## BT_3612, Peptidyl-prolyl cis-trans isomerase (EC 5.2.1.8) in Bacteroides thetaiotaomicron

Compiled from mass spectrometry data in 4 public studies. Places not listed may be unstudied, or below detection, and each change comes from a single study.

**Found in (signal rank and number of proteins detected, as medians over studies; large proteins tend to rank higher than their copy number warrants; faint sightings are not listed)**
- cultured cells — #1000 of 2000 (2 studies, 730 to 1300)

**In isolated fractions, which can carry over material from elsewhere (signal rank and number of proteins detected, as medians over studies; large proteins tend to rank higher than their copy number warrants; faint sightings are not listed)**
- cultured cells, membranes — #130 of 3200 (1 study)
- cultured cells, outer membrane vesicles — #81 of 760 (1 study)